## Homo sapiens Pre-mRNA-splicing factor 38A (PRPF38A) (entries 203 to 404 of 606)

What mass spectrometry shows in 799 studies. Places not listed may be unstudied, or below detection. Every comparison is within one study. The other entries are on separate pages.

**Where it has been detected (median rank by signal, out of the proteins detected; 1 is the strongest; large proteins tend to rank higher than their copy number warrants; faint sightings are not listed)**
- cortical organoids	rank 2300 of 4900 (3 studies, 2100 to 3700)
- ES-2 cells	rank 2300 of 4800 (1 study)
- A549 cells (Homo sapiens with Influenza A virus)	rank 3100 of 8600 (3 studies, 2400 to 4600)
- A549 cells (Homo sapiens with Human adenovirus C serotype 5)	rank 2500 of 5600 (1 study)
- brain organoids (Homo sapiens with Oropouche virus)	rank 2400 of 5200 (1 study)
- PLB-985 cells	rank 2600 of 5900 (1 study)
- jejunal enteroids	rank 2800 of 6700 (1 study)
- PL-21 cells	rank 2500 of 5700 (1 study)
- SK-N-SH cells (Homo sapiens with West Nile virus)	rank 1900 of 3200 (1 study)
- MKL-1 cells (Homo sapiens with Merkel cell polyomavirus)	rank 2100 of 3900 (1 study)
- UM-UC-3 cells	rank 2200 of 4100 (2 studies, 2100 to 2200)
- HT-1080 cells	rank 2700 of 6600 (4 studies, 2100 to 2900)
- iPSC-derived cardiomyocyte differentiation culture	rank 2200 of 4400 (1 study)
- cerebral organoids	rank 2600 of 6100 (7 studies, 1300 to 4200)
- RH36 cells	rank 2200 of 4300 (1 study)
- KYSE-270 cells	rank 3100 of 8300 (1 study)
- DLD-1 cells	rank 2200 of 4200 (8 studies, middle half 1800 to 2700)
- EOL-1 cells	rank 2600 of 5900 (1 study)
- ML-2 cells	rank 2600 of 5800 (1 study)
- AML blasts	rank 2400 of 5000 (1 study)
- TEX cells	rank 2800 of 6800 (1 study)
- PSN1 cells	rank 3200 of 8900 (1 study)
- KM12SM cells	rank 2800 of 6700 (1 study)
- AMO-1 cells	rank 2500 of 5300 (1 study)
- NCI-H1650 cells	rank 2000 of 3300 (1 study)
- EBC-1 cells	rank 2900 of 7100 (1 study)
- HUVEC-CS cells	rank 2600 of 5900 (1 study)
- PC-3 cells	rank 2900 of 7200 (6 studies, 2500 to 4800)
- SKM-1 cells	rank 2700 of 6000 (1 study)
- HaCaT cells	rank 2900 of 7100 (4 studies, 1700 to 4100)
- BT-549 cells	rank 2700 of 6100 (2 studies, 2600 to 2900)
- liver sinusoidal endothelial cells	rank 2900 of 6800 (1 study)
- kidney organoids	rank 2200 of 3800 (2 studies, 2100 to 2300)
- SIG-M5 cells	rank 2700 of 5800 (1 study)
- CD34+ bone marrow cells	rank 2200 of 4100 (1 study)
- DKFZ-BT66 cells	rank 2700 of 5700 (1 study)
- 293T cells (Homo sapiens with Severe acute respiratory syndrome coronavirus 2)	rank 3100 of 7600 (1 study)
- ME-1 cells	rank 2700 of 5800 (1 study)
- SET-2 cells	rank 2700 of 5900 (1 study)
- prostate cancer organoids	rank 3000 of 7100 (1 study)
- Panc-1 cells	rank 2900 of 6600 (5 studies, 2700 to 4000)
- kidney	rank 2400 of 4600 (2 studies, 1900 to 3000)
- LGG275 astrocytoma cells	rank 2600 of 5300 (1 study)
- patient-derived glioblastoma cells	rank 2300 of 4100 (1 study)
- KM12C cells	rank 2900 of 6800 (1 study)
- induced regulatory T cells	rank 2100 of 3500 (1 study)
- HMC3 cells	rank 3200 of 8100 (2 studies, 2400 to 4000)
- OVSAHO cells	rank 2500 of 5000 (1 study)
- HK-2 cells (Homo sapiens with Severe acute respiratory syndrome coronavirus 2)	rank 2400 of 4300 (1 study)
- NB4 cells	rank 2500 of 4900 (2 studies, 2400 to 2600)
- skin tumor	rank 2900 of 6500 (1 study)
- blood outgrowth endothelial cells	rank 3300 of 8300 (1 study)
- H9 embryonic stem cells	rank 2400 of 4600 (1 study)
- amniotic fluid cells	rank 1900 of 2700 (1 study)
- frontal lobe	rank 2000 of 3000 (1 study)
- CD4+CCR6+ T cells	rank 2600 of 5000 (1 study)
- PeTa cells	rank 2200 of 3700 (1 study)
- Huh7 cells	rank 3100 of 7400 (9 studies, middle half 2200 to 3500)
- low-grade serous ovarian cancer cells	rank 2100 of 3400 (1 study)
- Kasumi-1 cells	rank 2600 of 5200 (2 studies, 2500 to 2800)
- TIG-3 cells	rank 3000 of 6700 (1 study)
- endothelial colony forming cells	rank 3300 of 8300 (1 study)
- tumor pericytes	rank 2700 of 5600 (1 study)
- astrocytes	rank 2500 of 4800 (2 studies, 1900 to 3200)
- brain microvascular endothelial cells	rank 2600 of 5100 (4 studies, 2400 to 3000)
- A549 cells	rank 2900 of 6500 (18 studies, middle half 2600 to 3700)
- cancer cell lines	rank 3000 of 6600 (1 study)
- BJ-5ta cells	rank 2900 of 6400 (1 study)
- T47D cells	rank 2800 of 5700 (4 studies, 2600 to 4700)
- MM6 cells	rank 2800 of 5900 (1 study)
- MIA PaCa-2 cells	rank 2900 of 6100 (8 studies, middle half 2400 to 3800)
- B cells	rank 2600 of 4900 (2 studies, 1600 to 3600)
- DKFZ-BT40 cells	rank 2800 of 5600 (1 study)
- aortic smooth muscle cells	rank 2700 of 5300 (1 study)
- Mono-Mac-6 cells	rank 2900 of 6000 (1 study)
- craniopharyngioma	rank 2200 of 3600 (1 study)
- PNT1A cells	rank 2700 of 5300 (1 study)
- NLF cells	rank 2200 of 3600 (1 study)
- glioma stem cells	rank 3400 of 8500 (2 studies, 2800 to 4100)
- BE(2)-C cells	rank 2800 of 5400 (2 studies, 2000 to 3500)
- patient-derived tumoroids	rank 3000 of 6600 (1 study)
- A375R cells	rank 2800 of 5600 (1 study)
- T24 cells	rank 2800 of 5700 (3 studies, 720 to 3200)
- neutrophils	rank 2600 of 5000 (1 study)
- 2102Ep cells	rank 2100 of 3200 (1 study)
- Hep3B2.1-7 cells	rank 3000 of 6600 (1 study)
- HSC-6 cells	rank 2100 of 3200 (1 study)
- MDA-MB-231 cells	rank 2800 of 5600 (16 studies, middle half 2400 to 3300)
- skin	rank 2800 of 5400 (1 study)
- fibroblasts (Homo sapiens with Human betaherpesvirus 5)	rank 3100 of 6900 (1 study)
- fibroblasts	rank 3200 of 7000 (4 studies, 1500 to 4800)
- organotypic epidermis	rank 3100 of 6700 (1 study)
- MOLT-4 cells	rank 3000 of 6100 (1 study)
- BT-474 cells	rank 2900 of 5800 (4 studies, 2300 to 3700)
- SK-OV-3 cells	rank 2500 of 4400 (2 studies, 2300 to 2700)
- Huh7 cells (Homo sapiens with Severe acute respiratory syndrome coronavirus 2)	rank 3300 of 7600 (1 study)
- Caco-2 cells (Homo sapiens with Severe acute respiratory syndrome coronavirus 2)	rank 2700 of 5100 (2 studies, 2500 to 3000)
- gingival fibroblasts (Homo sapiens with Human alphaherpesvirus 1)	rank 2700 of 5200 (1 study)
- glioblastoma cells	rank 3100 of 6400 (3 studies, 1600 to 4000)
- OCI-AML5 cells	rank 2900 of 5900 (1 study)
- KURAMOCHI cells	rank 2700 of 5100 (1 study)
- peripheral blood mononuclear cells	rank 3000 of 6100 (4 studies, 1900 to 4100)
- SK-MEL-28 cells	rank 4000 of 11000 (1 study)
- SKOV3-IP1 cells	rank 3100 of 6300 (1 study)
- CuFi-5 cells	rank 2300 of 3700 (1 study)
- GP2d cells	rank 3000 of 6200 (1 study)
- Calu-3 cells (Homo sapiens with Severe acute respiratory syndrome coronavirus 2)	rank 3400 of 7500 (2 studies, 3100 to 3600)
- Hs 578T cells	rank 2900 of 5600 (2 studies, 2600 to 3200)
- RS4;11 cells	rank 3000 of 5800 (1 study)
- blood neutrophils	rank 2700 of 4800 (2 studies, 2400 to 3000)
- iPSC-derived cardioids	rank 2600 of 4600 (1 study)
- monocyte-derived macrophages	rank 2900 of 5700 (4 studies, 2700 to 4000)
- HSMM-C3 cells	rank 2500 of 4100 (1 study)
- pancreas	rank 3100 of 6300 (2 studies)
- liver	rank 3000 of 6100 (5 studies, 2400 to 4800)
- SW1463 cells	rank 3600 of 8600 (1 study)
- iPSC-derived astrocytes	rank 3200 of 6800 (4 studies, 2700 to 3700)
- naive pluripotent stem cells	rank 2600 of 4300 (1 study)
- DU145 cells	rank 3100 of 6200 (2 studies, 2900 to 3300)
- keratinocytes	rank 2500 of 4200 (1 study)
- SK-MEL-239 cells	rank 2700 of 4700 (1 study)
- teratoma	rank 2300 of 3400 (1 study)
- breast tumor	rank 2700 of 4600 (3 studies, 1200 to 3200)
- 143B cells	rank 2700 of 4500 (1 study)
- oral squamous cell carcinoma	rank 2700 of 4600 (1 study)
- iPSC-derived podocytes	rank 2300 of 3400 (1 study)
- colon organoids	rank 3400 of 7500 (1 study)
- Caco-2 cells	rank 2800 of 4900 (4 studies, 2500 to 3100)
- epidermis of skin equivalent	rank 2400 of 3700 (1 study)
- NCI-H2030 cells	rank 3000 of 5600 (2 studies, 2500 to 3400)
- MD55A3 cells	rank 3500 of 7700 (1 study)
- hTERT RPE-1 cells	rank 3500 of 7800 (2 studies, 2800 to 4300)
- LS180 cells	rank 4200 of 11000 (1 study)
- skeletal muscle	rank 2800 of 5100 (1 study)
- iPSC-derived midbrain dopaminergic neurons	rank 3300 of 6800 (2 studies, 2200 to 4300)
- lung	rank 3400 of 7300 (4 studies, 2700 to 4300)
- jejunal enterocytes	rank 3100 of 6200 (1 study)
- MDA-MB-468 cells	rank 3100 of 6200 (4 studies, 2500 to 4000)
- diffuse intrinsic pontine glioma cells	rank 2300 of 3300 (1 study)
- SeAx cells	rank 2400 of 3500 (1 study)
- MFM223 and MDA-MB-231 cells	rank 3400 of 6900 (1 study)
- mature monocyte-derived dendritic cells	rank 2500 of 3800 (1 study)
- enteroids	rank 3200 of 6300 (1 study)
- MDA-MB-231-LM2 cells	rank 3000 of 5600 (1 study)
- microglia	rank 3400 of 7200 (1 study)
- SU.86.86 cells	rank 3600 of 7900 (1 study)
- Capan-2 cells	rank 2900 of 4900 (1 study)
- Ewing sarcoma xenograft tumors (Homo sapiens with Mus musculus)	rank 3000 of 5600 (1 study)
- HepAD38 cells	rank 2700 of 4400 (1 study)
- CD34+ hematopoietic stem/progenitor cells	rank 3400 of 7000 (1 study)
- SNU-423 cells	rank 3300 of 6600 (1 study)
- HLE-B3 cells	rank 2800 of 4600 (1 study)
- iPSC-derived macrophages	rank 3000 of 5300 (3 studies, 2500 to 3700)
- HPNE cells	rank 2900 of 4900 (1 study)
- OVCAR-8 cells	rank 3300 of 6300 (2 studies, 2200 to 4300)
- QH cells	rank 2400 of 3500 (1 study)
- CD4+ CAR-T cells	rank 2900 of 5100 (1 study)
- NB1 cells	rank 3800 of 8300 (2 studies, 3500 to 4000)
- colorectal tumor	rank 3700 of 8000 (2 studies, 3400 to 4000)
- BeWo b30 cells	rank 2600 of 4000 (1 study)
- MCF10A cells	rank 3500 of 7200 (5 studies, 2100 to 4100)
- NT2-D1 cells	rank 2900 of 4800 (1 study)
- HPAF-II cells	rank 2900 of 4900 (1 study)
- iPSC-derived myoblasts	rank 3100 of 5700 (1 study)
- A549-ACE2 cells	rank 3000 of 5400 (2 studies, 2500 to 3600)
- foreskin fibroblasts	rank 2900 of 4800 (1 study)
- SK-BR-3 cells	rank 3100 of 5700 (2 studies, 2700 to 3500)
- liver metastasis	rank 3500 of 7000 (1 study)
- A549-ACE2 cells (Homo sapiens with Severe acute respiratory syndrome coronavirus 2)	rank 3100 of 5400 (2 studies, 2500 to 3600)
- monocyte-derived mature dendritic cells (Homo sapiens with Human alphaherpesvirus 2)	rank 2600 of 3900 (1 study)
- C-28/I2 cells	rank 2600 of 3800 (1 study)
- A549-hACE2 cells (Homo sapiens with Severe acute respiratory syndrome coronavirus 2)	rank 3400 of 6700 (1 study)
- HBEC3-KT cells	rank 2900 of 4600 (1 study)
- IMR-90 cells	rank 3600 of 7500 (1 study)
- SaOS-2 cells	rank 3100 of 5400 (2 studies, 1600 to 4600)
- AC16 cells (Homo sapiens with Severe acute respiratory syndrome coronavirus 2)	rank 2800 of 4400 (1 study)
- ovarian tumor	rank 3600 of 7300 (3 studies, 2900 to 4000)
- Ishikawa cells	rank 3500 of 6800 (1 study)
- hESC-derived organoids	rank 3600 of 7200 (1 study)
- WM239A cells	rank 3600 of 7200 (1 study)
- HFFF-TERT fibroblasts	rank 3500 of 6900 (2 studies, 2700 to 4300)
- cholangiocytes	rank 3700 of 7500 (1 study)
- HUVEC	rank 3900 of 8500 (3 studies, 2100 to 4300)
- OCI-AML3 cells	rank 2800 of 4300 (3 studies, 1300 to 3300)
- HPAC cells	rank 3300 of 6100 (1 study)
- astrocytes (Homo sapiens with Human immunodeficiency virus 1 with Severe acute respiratory syndrome coronavirus 2)	rank 3200 of 5600 (1 study)
- AGS cells	rank 3100 of 5300 (3 studies, 2400 to 3100)
- AsPC-1 cells	rank 3100 of 5300 (2 studies, 2300 to 3900)
- dermal fibroblasts	rank 3400 of 6200 (4 studies, 2200 to 3800)
- ovarian clear cell carcinoma cells	rank 3300 of 6100 (1 study)
- skin fibroblasts	rank 3200 of 5700 (3 studies, 2500 to 3900)
- A549-hACE2 cells	rank 3500 of 6700 (1 study)
- RPE1 cells	rank 3100 of 5100 (2 studies, 3000 to 3200)
- HFFF-TERT fibroblasts (Homo sapiens with Vaccinia virus)	rank 3600 of 6900 (2 studies, 2800 to 4300)
- neuroblastoma cells	rank 2700 of 3800 (1 study)
- melanoma	rank 3700 of 7300 (3 studies, 2500 to 4500)
- COR-L24 cells	rank 4000 of 8500 (1 study)
- skin organoid epidermis	rank 3600 of 7100 (1 study)
- myotubes	rank 3000 of 4800 (1 study)
- H4 cells	rank 3100 of 5100 (1 study)
- 451Lu cells	rank 2700 of 4000 (1 study)
- Panc 10.05 cells	rank 3200 of 5500 (1 study)